anon-WO0118547.268 Uncharacterized protein, isoform C in Drosophila melanogaster

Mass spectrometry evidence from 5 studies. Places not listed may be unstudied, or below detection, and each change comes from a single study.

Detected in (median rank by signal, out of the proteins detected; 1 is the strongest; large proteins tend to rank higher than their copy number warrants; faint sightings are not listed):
prepupa; rank 1300 of 6900 (1 study)
head; rank 2400 of 5800 (2 studies, 1700 to 3100)
midgut; rank 1600 of 2400 (1 study)

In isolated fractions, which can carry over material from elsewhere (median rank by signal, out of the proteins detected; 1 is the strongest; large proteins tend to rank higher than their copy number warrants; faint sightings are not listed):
Kc167 cells, nucleus; rank 980 of 3600 (1 study)